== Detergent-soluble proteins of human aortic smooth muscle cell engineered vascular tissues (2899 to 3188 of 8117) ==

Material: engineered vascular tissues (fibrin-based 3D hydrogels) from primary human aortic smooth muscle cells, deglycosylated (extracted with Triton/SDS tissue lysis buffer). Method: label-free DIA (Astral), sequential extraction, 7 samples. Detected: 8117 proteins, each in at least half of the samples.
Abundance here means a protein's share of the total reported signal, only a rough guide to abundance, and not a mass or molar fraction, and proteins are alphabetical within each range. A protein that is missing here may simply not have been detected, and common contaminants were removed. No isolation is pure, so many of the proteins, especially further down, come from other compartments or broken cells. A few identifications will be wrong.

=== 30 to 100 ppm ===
A4GALT (Lactosylceramide 4-alpha-galactosyltransferase) [Q9NPC4]: annotated in: Golgi; ARHGEF2 (Rho guanine nucleotide exchange factor 2) [Q92974]: annotated in: cytoplasm and cytoskeleton; BRD4 (Bromodomain-containing protein 4) [O60885]: annotated in: nucleus and chromosome; CARD19 (Caspase recruitment domain-containing protein 19) [Q96LW7]: annotated in: nucleus and endoplasmic reticulum; CASP1 (Caspase-1) [P29466]: annotated in: cytoplasm and cell membrane; CERCAM (Inactive glycosyltransferase 25 family member 3) [Q5T4B2]: annotated in: endoplasmic reticulum; CHST14 (Carbohydrate sulfotransferase 14) [Q8NCH0]: annotated in: Golgi; CNPY4 (Protein canopy homolog 4) [Q8N129]: annotated in: secreted; CPSF3 (Cleavage and polyadenylation specificity factor subunit 3) [Q9UKF6]: annotated in: nucleus; CSNK2A2 (Casein kinase II subunit alpha') [P19784]: annotated in: nucleus and cytoplasm; CXCL12 (Stromal cell-derived factor 1) [P48061]: annotated in: secreted.
DNMBP (Dynamin-binding protein) [Q6XZF7]: annotated in: cytoplasm and Golgi; EARS2 (Nondiscriminating glutamyl-tRNA synthetase EARS2, mitochondrial) [Q5JPH6]: annotated in: mitochondrion; EXTL2 (Exostosin-like 2) [Q9UBQ6]: annotated in: endoplasmic reticulum and secreted; FUT11 (GDP-fucose protein O-fucosyltransferase 4) [Q495W5]: annotated in: endoplasmic reticulum; GGPS1 (Geranylgeranyl pyrophosphate synthase) [O95749]: annotated in: cytoplasm and perinuclear region; HDDC2 (5'-deoxynucleotidase HDDC2) [Q7Z4H3]; HGH1 (Protein HGH1 homolog) [Q9BTY7]; HMGCS1 (Hydroxymethylglutaryl-CoA synthase, cytoplasmic) [Q01581]: annotated in: cytoplasm; IL6 (Interleukin-6) [P05231]: annotated in: secreted; ITSN1 (Intersectin-1) [Q15811]: annotated in: endomembrane system and synapse; KIF13A (Kinesin-like protein KIF13A) [Q9H1H9]: annotated in: cytoplasm and cytoskeleton.
KIFBP (KIF-binding protein) [Q96EK5]: annotated in: cytoplasm and cytoskeleton; KPNA2 (Importin subunit alpha-1) [P52292]: annotated in: cytoplasm and nucleus; L3HYPDH (Trans-3-hydroxy-L-proline dehydratase) [Q96EM0]; LARS2 (Leucine--tRNA ligase, mitochondrial) [Q15031]: annotated in: mitochondrion; LRRFIP2 (Leucine-rich repeat flightless-interacting protein 2) [Q9Y608]; LTBP3 (Latent-transforming growth factor beta-binding protein 3) [Q9NS15]: annotated in: secreted and extracellular space; MPRIP (Myosin phosphatase Rho-interacting protein) [Q6WCQ1]: annotated in: cytoplasm and cytoskeleton; MRPL38 (Large ribosomal subunit protein mL38) [Q96DV4]: annotated in: mitochondrion; MYH10 (Myosin-10) [P35580]: annotated in: cell projection and lamellipodium; MYO1E (Unconventional myosin-Ie) [Q12965]: annotated in: cytoplasm and cytoskeleton; NAV1 (Neuron navigator 1) [Q8NEY1]: annotated in: cytoplasm and cytoskeleton.
NOP10 (H/ACA ribonucleoprotein complex subunit 3) [Q9NPE3]: annotated in: nucleus and nucleolus; NTM (Neurotrimin) [Q9P121]: annotated in: cell membrane; OXSM (3-oxoacyl-[acyl-carrier-protein] synthase, mitochondrial) [Q9NWU1]: annotated in: mitochondrion; PGPEP1 (Pyroglutamyl-peptidase 1) [Q9NXJ5]: annotated in: cytoplasm; PIEZO1 (Piezo-type mechanosensitive ion channel component 1) [Q92508]: annotated in: endoplasmic reticulum and cell membrane; POLR3K (DNA-directed RNA polymerase III subunit RPC10) [Q9Y2Y1]: annotated in: nucleus; PPP2R5E (Serine/threonine-protein phosphatase 2A 56 kDa regulatory subunit epsilon isoform) [A4FV68]: annotated in: cytoplasm; PRR14 (Proline-rich protein 14) [Q9BWN1]: annotated in: chromosome and nucleus; PRRC2C (Protein PRRC2C) [Q9Y520]: annotated in: cytoplasm and stress granule; PSMG1 (Proteasome assembly chaperone 1) [O95456]: annotated in: cytoplasm and endoplasmic reticulum; RAB4A (Ras-related protein Rab-4A) [P20338]: annotated in: membrane and cytoplasm.
RABGGTB (Geranylgeranyl transferase type-2 subunit beta) [P53611]; RETREG2 (Reticulophagy regulator 2) [Q8NC44]: annotated in: endoplasmic reticulum; SCO2 (Protein SCO2 homolog, mitochondrial) [O43819]: annotated in: mitochondrion; SCRIB (Protein scribble homolog) [Q14160]: annotated in: cell membrane and cell junction; SIGMAR1 (Sigma non-opioid intracellular receptor 1) [Q99720]: annotated in: nucleus and cytoplasmic vesicle; SLC39A10 (Zinc transporter ZIP10) [Q9ULF5]: annotated in: cell membrane and apical cell membrane; SNW1 (SNW domain-containing protein 1) [Q13573]: annotated in: nucleus; STRN (Striatin) [O43815]: annotated in: cytoplasm and membrane; STUB1 (E3 ubiquitin-protein ligase CHIP) [Q9UNE7]: annotated in: cytoplasm and nucleus; TAP1 (Antigen peptide transporter 1) [Q03518]: annotated in: endoplasmic reticulum; TBC1D17 (TBC1 domain family member 17) [Q9HA65]: annotated in: cytoplasmic vesicle and autophagosome.
TIMMDC1 (Complex I assembly factor TIMMDC1, mitochondrial) [Q9NPL8]: annotated in: mitochondrion; TP53RK (EKC/KEOPS complex subunit TP53RK) [Q96S44]: annotated in: cytoplasm and nucleus; TXNDC9 (Thioredoxin domain-containing protein 9) [O14530]: annotated in: cytoplasm and nucleus; YIF1A (Protein YIF1A) [O95070]: annotated in: endoplasmic reticulum and Golgi; ZPR1 (Zinc finger protein ZPR1) [O75312]: annotated in: nucleus and nucleolus; ZRANB2 (Zinc finger Ran-binding domain-containing protein 2) [O95218]: annotated in: nucleus.

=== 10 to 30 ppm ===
AAK1 (AP2-associated protein kinase 1) [Q2M2I8]: annotated in: cell membrane and membrane; AASDHPPT (L-aminoadipate-semialdehyde dehydrogenase-phosphopantetheinyl transferase) [Q9NRN7]: annotated in: cytoplasm and cytosol; AASS (Alpha-aminoadipic semialdehyde synthase, mitochondrial) [Q9UDR5]: annotated in: mitochondrion; ABL1 (Tyrosine-protein kinase ABL1) [P00519]: annotated in: cytoplasm and cytoskeleton; ABR (Active breakpoint cluster region-related protein) [Q12979]: annotated in: cell projection and dendritic spine; ACAD11 (Acyl-CoA dehydrogenase family member 11) [Q709F0]: annotated in: peroxisome and mitochondrion; AGRN (Agrin) [O00468]: annotated in: secreted and extracellular space; AHCYL1 (S-adenosylhomocysteine hydrolase-like protein 1) [O43865]: annotated in: endoplasmic reticulum and cytoplasm; ALDH3B1 (Aldehyde dehydrogenase family 3 member B1) [P43353]: annotated in: cell membrane; ALG11 (GDP-Man:Man(3)GlcNAc(2)-PP-Dol alpha-1,2-mannosyltransferase) [Q2TAA5]: annotated in: endoplasmic reticulum; ALG2 (Alpha-1,3/1,6-mannosyltransferase ALG2) [Q9H553]: annotated in: endoplasmic reticulum; ANK3 (Ankyrin-3) [Q12955]: annotated in: cytoplasm and cytoskeleton; ANKRD17 (Ankyrin repeat domain-containing protein 17) [O75179]: annotated in: cytoplasm and nucleus; ANP32E (Acidic leucine-rich nuclear phosphoprotein 32 family member E) [Q9BTT0]: annotated in: cytoplasm and nucleus; ANXA3 (Annexin A3) [P12429]; APOE (Apolipoprotein E) [P02649]: annotated in: secreted and extracellular space; ARGLU1 (Arginine and glutamate-rich protein 1) [Q2TA42]: annotated in: nucleus and chromosome; ARHGEF12 (Rho guanine nucleotide exchange factor 12) [Q9NZN5]: annotated in: cytoplasm and membrane; ARIH1 (E3 ubiquitin-protein ligase ARIH1) [A2VEA3]: annotated in: cytoplasm and nucleus.
ARMC1 (Armadillo repeat-containing protein 1) [Q3ZBE1]: annotated in: cytoplasm and mitochondrion; ARMT1 (Damage-control phosphatase ARMT1) [Q9H993]; ATG5 (Autophagy protein 5) [Q9H1Y0]: annotated in: cytoplasm and preautophagosomal structure membrane; ATP9A (Probable phospholipid-transporting ATPase IIA) [O75110]: annotated in: early endosome membrane and recycling endosome membrane; ATRN (Attractin) [O75882]: annotated in: cell membrane and secreted; BAD (Bcl2-associated agonist of cell death) [Q92934]: annotated in: mitochondrion and cytoplasm; BCL2L1 (Bcl-2-like protein 1) [Q07817]: annotated in: mitochondrion and cytoplasmic vesicle; BICD2 (Protein bicaudal D homolog 2) [Q8TD16]: annotated in: Golgi and cytoplasm; BPHL (Serine hydrolase BPHL) [Q86WA6]: annotated in: mitochondrion; BTN2A1 (Butyrophilin subfamily 2 member A1) [Q7KYR7]: annotated in: membrane; C11orf96 (Uncharacterized protein C11orf96) [Q7Z7L8]: annotated in: cytoplasm; C19orf25 (UPF0449 protein C19orf25) [Q9UFG5]; C8orf33 (UPF0488 protein C8orf33) [Q9H7E9]; CASP4 (Caspase-4) [P49662]: annotated in: cytoplasm and cytosol; CD82 (CD82 antigen) [P27701]: annotated in: cell membrane and cytoplasmic vesicle; CDH6 (Cadherin-6) [P55285]: annotated in: cell membrane; CERT1 (Ceramide transfer protein) [Q9Y5P4]: annotated in: cytoplasm and Golgi; CHCHD6 (MICOS complex subunit MIC25) [Q9BRQ6]: annotated in: mitochondrion; CIAO1 (Probable cytosolic iron-sulfur protein assembly protein CIAO1) [O76071]: annotated in: cytoplasm.
CLASP1 (CLIP-associating protein 1) [Q7Z460]: annotated in: cytoplasm and cytoskeleton; CLCN3 (H(+)/Cl(-) exchange transporter 3) [P51790]: annotated in: early endosome membrane and late endosome membrane; CLN3 (Battenin) [Q13286]: annotated in: lysosome and late endosome; CMTM6 (CKLF-like MARVEL transmembrane domain-containing protein 6) [Q9NX76]: annotated in: cell membrane and early endosome membrane; COG3 (Conserved oligomeric Golgi complex subunit 3) [Q96JB2]: annotated in: Golgi; COX7A1 (Cytochrome c oxidase subunit 7A1, mitochondrial) [P24310]: annotated in: mitochondrion; CRELD2 (Protein disulfide isomerase CRELD2) [Q6UXH1]: annotated in: endoplasmic reticulum; CRYL1 (Lambda-crystallin homolog) [Q9Y2S2]: annotated in: cytoplasm; CRYZL1 (Quinone oxidoreductase-like protein 1) [O95825]: annotated in: early endosome; CUL7 (Cullin-7) [Q14999]: annotated in: cytoplasm and cytoskeleton; CYRIB (CYFIP-related Rac1 interactor B) [Q2KJI3]: annotated in: membrane and mitochondrion; DENND6A (Protein DENND6A) [Q8IWF6]: annotated in: recycling endosome and cytoplasm; DERL2 (Derlin-2) [Q9GZP9]: annotated in: endoplasmic reticulum; DIAPH2 (Protein diaphanous homolog 2) [O60879]: annotated in: cytoplasm and cytosol; DIP2B (Disco-interacting protein 2 homolog B) [Q9P265]: annotated in: cell projection and dendrite; DLGAP4 (Disks large-associated protein 4) [Q9Y2H0]: annotated in: membrane; DNAJC1 (DnaJ homolog subfamily C member 1) [Q96KC8]: annotated in: endoplasmic reticulum and nucleus; DNAJC30 (DnaJ homolog subfamily C member 30, mitochondrial) [Q96LL9]: annotated in: mitochondrion; DNAJC9 (DnaJ homolog subfamily C member 9) [Q8WXX5]: annotated in: nucleus and cytoplasm.
DPY30 (Protein dpy-30 homolog) [Q2NKU6]: annotated in: nucleus and Golgi; DYNLT1 (Dynein light chain Tctex-type 1) [P63171]: annotated in: Golgi and cytoplasm; DYNLT3 (Dynein light chain Tctex-type 3) [P51808]: annotated in: nucleus and cytoplasm; EHBP1L1 (EH domain-binding protein 1-like protein 1) [Q8N3D4]: annotated in: endosome; EI24 (Etoposide-induced protein 2.4 homolog) [O14681]: annotated in: nucleus and cytoplasm; EIF1AY (Eukaryotic translation initiation factor 1A, Y-chromosomal) [O14602]: annotated in: cytoplasm; EIF2B2 (Translation initiation factor eIF2B subunit beta) [P49770]: annotated in: cytoplasm and cytosol; ELP3 (Elongator complex protein 3) [Q9H9T3]: annotated in: cytoplasm and nucleus; EMC6 (ER membrane protein complex subunit 6) [Q3ZCG8]: annotated in: endoplasmic reticulum; ENOSF1 (Mitochondrial enolase superfamily member 1) [Q7L5Y1]: annotated in: mitochondrion; EPN1 (Epsin-1) [Q9Y6I3]: annotated in: cytoplasm and cell membrane; EXOC5 (Exocyst complex component 5) [O00471]: annotated in: cytoplasm and midbody; EXOG (Nuclease EXOG, mitochondrial) [Q9Y2C4]: annotated in: mitochondrion; FAF1 (FAS-associated factor 1) [Q9UNN5]: annotated in: nucleus; FAM210A (Protein FAM210A) [Q96ND0]: annotated in: membrane and mitochondrion; FAM234A (Protein FAM234A) [Q9H0X4]: annotated in: membrane; FBLIM1 (Filamin-binding LIM protein 1) [Q8WUP2]: annotated in: cell junction and focal adhesion; FDX1 (Adrenodoxin, mitochondrial) [P10109]: annotated in: mitochondrion; FDX2 (Ferredoxin-2, mitochondrial) [Q05B51]: annotated in: mitochondrion.
FEN1 (Flap endonuclease 1) [P39748]: annotated in: nucleus and nucleolus; FGL1 (Fibrinogen-like protein 1) [Q08830]: annotated in: secreted; FHIP2A (FHF complex subunit HOOK interacting protein 2A) [Q5W0V3]; FLAD1 (FAD synthase) [Q8NFF5]: annotated in: mitochondrion and cytoplasm; GABARAPL2 (Gamma-aminobutyric acid receptor-associated protein-like 2) [P60519]: annotated in: cytoplasmic vesicle and autophagosome; GFM1 (Elongation factor G, mitochondrial) [Q96RP9]: annotated in: mitochondrion; GHDC (GH3 domain-containing protein) [Q8N2G8]: annotated in: endoplasmic reticulum and nucleus; GLIPR1 (Glioma pathogenesis-related protein 1) [P48060]: annotated in: membrane; GNAI3 (Guanine nucleotide-binding protein G(i) subunit alpha-3) [P08754]: annotated in: cytoplasm and cell membrane; GNG2 (Guanine nucleotide-binding protein G(I)/G(S)/G(O) subunit gamma-2) [P59768]: annotated in: cell membrane; GOLPH3L (Golgi phosphoprotein 3-like) [Q9H4A5]: annotated in: Golgi; GON7 (EKC/KEOPS complex subunit GON7) [Q9BXV9]: annotated in: nucleus; GSTT2B (Glutathione S-transferase theta-2B) [P0CG30]: annotated in: cytoplasm and cytosol; GULP1 (PTB domain-containing engulfment adapter protein 1) [Q9UBP9]: annotated in: cytoplasm; H1-0 (Histone H1.0) [P07305]: annotated in: nucleus and chromosome; HABP4 (Intracellular hyaluronan-binding protein 4) [Q5JVS0]: annotated in: nucleus and cytoplasm; HAGH (Hydroxyacylglutathione hydrolase, mitochondrial) [Q16775]: annotated in: mitochondrion and cytoplasm; HARS2 (Histidine--tRNA ligase, mitochondrial) [P49590]: annotated in: mitochondrion; HAT1 (Histone acetyltransferase type B catalytic subunit) [O14929]: annotated in: nucleus and mitochondrion.
HOMER3 (Homer protein homolog 3) [Q9NSC5]: annotated in: cytoplasm and postsynaptic density; HSPA12A (Heat shock 70 kDa protein 12A) [O43301]: annotated in: cytoplasm and nucleus; HSPB8 (Heat shock protein beta-8) [Q9UJY1]: annotated in: cytoplasm and nucleus; IDI1 (Isopentenyl-diphosphate Delta-isomerase 1) [Q13907]: annotated in: peroxisome; IGFBP2 (Insulin-like growth factor-binding protein 2) [P18065]: annotated in: secreted; IGFBP3 (Insulin-like growth factor-binding protein 3) [P17936]: annotated in: secreted and nucleus; IGFBP6 (Insulin-like growth factor-binding protein 6) [P24592]: annotated in: secreted; ITPRIP (Inositol 1,4,5-trisphosphate receptor-interacting protein) [Q8IWB1]: annotated in: cell membrane and nucleus; KCT2 (Keratinocyte-associated transmembrane protein 2) [Q8NC54]: annotated in: membrane; KDELR3 (ER lumen protein-retaining receptor 3) [O43731]: annotated in: endoplasmic reticulum and Golgi; LEMD3 (Inner nuclear membrane protein Man1) [Q9Y2U8]: annotated in: nucleus; LIMS3/LIMS4 (LIM and senescent cell antigen-like-containing domain protein 3) [P0CW19]: annotated in: cytoplasm; LOXL1 (Lysyl oxidase homolog 1) [Q08397]: annotated in: secreted and extracellular space; LPAR1 (Lysophosphatidic acid receptor 1) [Q92633]: annotated in: cell surface and cell membrane; LRRC8A (Volume-regulated anion channel subunit LRRC8A) [Q8IWT6]: annotated in: cell membrane and lysosome; LUC7L (Putative RNA-binding protein Luc7-like 1) [Q9NQ29]; LUZP1 (Leucine zipper protein 1) [Q86V48]: annotated in: cytoplasm and cytoskeleton; LYZ (Lysozyme C) [P61626]: annotated in: secreted; MAP2K4 (Dual specificity mitogen-activated protein kinase kinase 4) [P45985]: annotated in: cytoplasm and nucleus.
MAP3K20 (Mitogen-activated protein kinase kinase kinase 20) [Q9NYL2]: annotated in: cytoplasm and nucleus; MCCC1 (Methylcrotonoyl-CoA carboxylase subunit alpha, mitochondrial) [Q96RQ3]: annotated in: mitochondrion; MCRIP1 (Mapk-regulated corepressor-interacting protein 1) [C9JLW8]: annotated in: nucleus and cytoplasm; MDP1 (Magnesium-dependent phosphatase 1) [Q86V88]; MEAK7 (MTOR-associated protein MEAK7) [Q6P9B6]: annotated in: membrane and cytoplasm; MFF (Mitochondrial fission factor) [Q9GZY8]: annotated in: mitochondrion and peroxisome; MFN2 (Mitofusin-2) [O95140]: annotated in: mitochondrion; MRGPRF (Mas-related G-protein coupled receptor member F) [Q96AM1]: annotated in: cell membrane; MROH1 (Maestro heat-like repeat-containing protein family member 1) [Q8NDA8]: annotated in: lysosome; MRPL10 (Large ribosomal subunit protein uL10m) [Q7Z7H8]: annotated in: mitochondrion; MRPL17 (Large ribosomal subunit protein bL17m) [Q9NRX2]: annotated in: mitochondrion; MRPL41 (Large ribosomal subunit protein mL41) [Q8IXM3]: annotated in: mitochondrion; MRPL50 (Large ribosomal subunit protein mL50) [Q8N5N7]: annotated in: mitochondrion; MRPL9 (Large ribosomal subunit protein bL9m) [Q9BYD2]: annotated in: mitochondrion; MRPS10 (Small ribosomal subunit protein uS10m) [P82664]: annotated in: mitochondrion; MRPS11 (Small ribosomal subunit protein uS11m) [P82912]: annotated in: mitochondrion; MRPS17 (Small ribosomal subunit protein uS17m) [Q9Y2R5]: annotated in: mitochondrion; MRTO4 (mRNA turnover protein 4 homolog) [Q9UKD2]: annotated in: nucleus and nucleolus; MTHFD2 (Bifunctional methylenetetrahydrofolate dehydrogenase/cyclohydrolase, mitochondrial) [P13995]: annotated in: mitochondrion.
MTMR6 (Phosphatidylinositol-3,5-bisphosphate 3-phosphatase MTMR6) [Q9Y217]: annotated in: cytoplasm and endoplasmic reticulum; MTMR9 (Myotubularin-related protein 9) [Q96QG7]: annotated in: cytoplasm and cell projection; MYLK (Myosin light chain kinase, smooth muscle) [Q15746]: annotated in: cytoplasm and cell projection; NCBP1 (Nuclear cap-binding protein subunit 1) [Q09161]: annotated in: nucleus and cytoplasm; NCOA5 (Nuclear receptor coactivator 5) [Q9HCD5]: annotated in: nucleus; NME3 (Nucleoside diphosphate kinase 3) [Q13232]: annotated in: mitochondrion and cytoplasm; NMI (N-myc-interactor) [Q13287]: annotated in: cytoplasm and nucleus; NMT2 (Glycylpeptide N-tetradecanoyltransferase 2) [O60551]: annotated in: cytoplasm and membrane; NOC2L (Nucleolar complex protein 2 homolog) [Q9Y3T9]: annotated in: nucleus and nucleoplasm; NPM3 (Nucleoplasmin-3) [O75607]: annotated in: nucleus and nucleolus; NRM (Nurim) [Q8IXM6]: annotated in: nucleus; NTPCR (Cancer-related nucleoside-triphosphatase) [Q9BSD7]; NUBP2 (Cytosolic Fe-S cluster assembly factor NUBP2) [Q9Y5Y2]: annotated in: nucleus and cytoplasm; NUP43 (Nucleoporin Nup43) [Q8NFH3]: annotated in: chromosome and centromere; NUP85 (Nuclear pore complex protein Nup85) [Q9BW27]: annotated in: nucleus and nuclear pore complex; OLFML3 (Olfactomedin-like protein 3) [Q9NRN5]: annotated in: secreted; P2RX4 (P2X purinoceptor 4) [Q99571]: annotated in: cell membrane and lysosome; PCBD1 (Pterin-4-alpha-carbinolamine dehydratase) [P61457]: annotated in: cytoplasm and nucleus; PCYT2 (Ethanolamine-phosphate cytidylyltransferase) [Q99447].
PDCL3 (Phosducin-like protein 3) [Q9H2J4]: annotated in: cytoplasm and perinuclear region; PDHX (Pyruvate dehydrogenase protein X component, mitochondrial) [O00330]: annotated in: mitochondrion; PDLIM2 (PDZ and LIM domain protein 2) [Q96JY6]: annotated in: cytoplasm and nucleus; PDXP (Chronophin) [Q96GD0]: annotated in: cytoplasm and cytosol; PELO (Protein pelota homolog) [Q9BRX2]: annotated in: cytoplasm; PEX11B (Peroxisomal membrane protein 11B) [O96011]: annotated in: peroxisome; PIK3C3 (Phosphatidylinositol 3-kinase catalytic subunit type 3) [Q8NEB9]: annotated in: midbody and late endosome; PLCG1 (1-phosphatidylinositol 4,5-bisphosphate phosphodiesterase gamma-1) [P19174]: annotated in: cell projection and lamellipodium; PLEKHA5 (Pleckstrin homology domain-containing family A member 5) [Q9HAU0]: annotated in: cytoplasm; PLXNA1 (Plexin-A1) [Q9UIW2]: annotated in: cell membrane; PPM1A (Protein phosphatase 1A) [P35813]: annotated in: nucleus and cytoplasm; PPP1R10 (Serine/threonine-protein phosphatase 1 regulatory subunit 10) [Q96QC0]: annotated in: nucleus and chromosome; PPP4R1 (Serine/threonine-protein phosphatase 4 regulatory subunit 1) [Q8TF05]; PRG4 (Proteoglycan 4) [Q92954]: annotated in: secreted; PRPF38B (Pre-mRNA-splicing factor 38B) [Q5VTL8]: annotated in: nucleus; PRRX1 (Paired mesoderm homeobox protein 1) [P54821]: annotated in: nucleus; PSMG2 (Proteasome assembly chaperone 2) [Q969U7]: annotated in: nucleus; PTP4A2 (Protein tyrosine phosphatase type IVA 2) [Q12974]: annotated in: cell membrane and early endosome; PTPRK (Receptor-type tyrosine-protein phosphatase kappa) [Q15262]: annotated in: cell junction and adherens junction.
PUS1 (Pseudouridylate synthase 1 homolog) [Q9Y606]: annotated in: mitochondrion and nucleus; QTRT1 (Queuine tRNA-ribosyltransferase catalytic subunit 1) [Q9BXR0]: annotated in: cytoplasm and mitochondrion; RAB8A (Ras-related protein Rab-8A) [P61006]: annotated in: cell membrane and Golgi; RAD50 (DNA repair protein RAD50) [Q92878]: annotated in: nucleus and chromosome; RIN1 (Ras and Rab interactor 1) [Q13671]: annotated in: cytoplasm and membrane; RMND1 (Required for meiotic nuclear division protein 1 homolog) [Q9NWS8]: annotated in: mitochondrion; RNF213 (E3 ubiquitin-protein ligase RNF213) [Q63HN8]: annotated in: cytoplasm and cytosol; RPIA (Ribose-5-phosphate isomerase) [P49247]; RPL22L1 (Ribosomal protein eL22-like) [Q6P5R6]; RRM1 (Ribonucleoside-diphosphate reductase large subunit) [P23921]: annotated in: cytoplasm; RRP9 (U3 small nucleolar RNA-interacting protein 2) [O43818]: annotated in: nucleus and nucleolus; RTF1 (RNA polymerase-associated protein RTF1 homolog) [Q92541]: annotated in: nucleus and nucleoplasm; RTN3 (Reticulon-3) [O95197]: annotated in: endoplasmic reticulum and Golgi; SAFB2 (Scaffold attachment factor B2) [Q14151]: annotated in: cytoplasm and nucleus; SAP30BP (SAP30-binding protein) [Q9UHR5]: annotated in: nucleus; SHC1 (SHC-transforming protein 1) [P29353]: annotated in: cytoplasm and cell junction; SHFL (Shiftless antiviral inhibitor of ribosomal frameshifting protein) [Q9NUL5]: annotated in: cytoplasm and nucleus; SLC15A4 (Solute carrier family 15 member 4) [Q8N697]: annotated in: lysosome and endosome membrane; SLC39A14 (Metal cation symporter ZIP14) [Q15043]: annotated in: cell membrane and apical cell membrane.
SMAGP (Small cell adhesion glycoprotein) [Q0VAQ4]: annotated in: cell membrane and cytoplasmic vesicle membrane; SPECC1 (Cytospin-B) [Q5M775]: annotated in: nucleus and membrane; SPG7 (Mitochondrial inner membrane m-AAA protease component paraplegin) [Q9UQ90]: annotated in: mitochondrion; SRC (Proto-oncogene tyrosine-protein kinase Src) [P12931]: annotated in: cell membrane and mitochondrion; SRR (Serine racemase) [Q9GZT4]; SSR3 (Translocon-associated protein subunit gamma) [Q3SZ87]: annotated in: endoplasmic reticulum; STK10 (Serine/threonine-protein kinase 10) [O94804]: annotated in: cell membrane; STRN4 (Striatin-4) [Q9NRL3]: annotated in: cytoplasm; STX18 (Syntaxin-18) [Q9P2W9]: annotated in: endoplasmic reticulum and Golgi; STXBP5 (Syntaxin-binding protein 5) [Q5T5C0]: annotated in: cytoplasm and cell membrane; SUPT5H (Transcription elongation factor SPT5) [O00267]: annotated in: nucleus; SUPT6H (Transcription elongation factor SPT6) [Q7KZ85]: annotated in: nucleus; SYNPO (Synaptopodin) [Q8N3V7]: annotated in: cytoplasm and cytoskeleton; TARS2 (Threonine--tRNA ligase, mitochondrial) [Q9BW92]: annotated in: mitochondrion; TCEAL3 (Transcription elongation factor A protein-like 3) [Q969E4]: annotated in: nucleus; TCF25 (Ribosome quality control complex subunit TCF25) [Q9BQ70]: annotated in: nucleus and cytoplasm; THBD (Thrombomodulin) [P07204]: annotated in: membrane; TIMM8B (Mitochondrial import inner membrane translocase subunit Tim8 B) [Q3SZ93]: annotated in: mitochondrion; TMEM11 (Transmembrane protein 11, mitochondrial) [P17152]: annotated in: mitochondrion.
TMEM119 (Transmembrane protein 119) [Q4V9L6]: annotated in: cell membrane and cytoplasm; TMEM230 (Transmembrane protein 230) [Q5E975]: annotated in: membrane and Golgi; TMEM30A (Cell cycle control protein 50A) [Q9NV96]: annotated in: membrane and cell membrane; TMEM35A (Novel acetylcholine receptor chaperone) [Q53FP2]: annotated in: peroxisome and cytoplasmic vesicle; TMUB1 (Transmembrane and ubiquitin-like domain-containing protein 1) [Q9BVT8]: annotated in: membrane and postsynaptic cell membrane; TXNRD2 (Thioredoxin reductase 2, mitochondrial) [Q9NNW7]: annotated in: mitochondrion; UBA7 (Ubiquitin-like modifier-activating enzyme 7) [P41226]: annotated in: cytoplasm and nucleus; UBE2O ((E3-independent) E2 ubiquitin-conjugating enzyme) [Q9C0C9]: annotated in: cytoplasm and nucleus; UBE3C (Ubiquitin-protein ligase E3C) [Q15386]; UGGT2 (UDP-glucose:glycoprotein glucosyltransferase 2) [Q9NYU1]: annotated in: endoplasmic reticulum; USP39 (Ubiquitin carboxyl-terminal hydrolase 39) [Q53GS9]: annotated in: nucleus; VCPIP1 (Deubiquitinating protein VCPIP1) [Q96JH7]: annotated in: nucleus and cytoplasm; VPS26C (Vacuolar protein sorting-associated protein 26C) [O14972]: annotated in: endosome; VPS36 (Vacuolar protein-sorting-associated protein 36) [Q86VN1]: annotated in: cytoplasm and endosome; WDR11 (WD repeat-containing protein 11) [Q9BZH6]: annotated in: cytoplasm and cytoskeleton; WDR13 (WD repeat-containing protein 13) [Q9H1Z4]: annotated in: nucleus; XRCC4 (DNA repair protein XRCC4) [Q13426]: annotated in: nucleus and chromosome; YARS2 (Tyrosine--tRNA ligase, mitochondrial) [Q9Y2Z4]: annotated in: mitochondrion; ZNF460 (Zinc finger protein 460) [Q14592]: annotated in: nucleus.
ZW10 (Centromere/kinetochore protein zw10 homolog) [O43264]: annotated in: cytoplasm and endoplasmic reticulum.